== KRAS proto-oncogene, GTPase (KRAS), Macaca fascicularis ==

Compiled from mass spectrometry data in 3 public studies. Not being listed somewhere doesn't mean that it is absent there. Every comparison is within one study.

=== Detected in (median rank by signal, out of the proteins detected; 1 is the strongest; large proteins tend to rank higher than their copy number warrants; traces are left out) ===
- spinal cord  #560 of 5200 (1 study)
- cerebral cortex  #720 of 5300 (1 study)
- liver  #2000 of 4300 (1 study)

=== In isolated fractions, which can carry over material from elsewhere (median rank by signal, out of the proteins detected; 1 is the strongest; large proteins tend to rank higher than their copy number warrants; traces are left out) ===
- cerebral cortex, synaptosomes  #1300 of 7900 (1 study)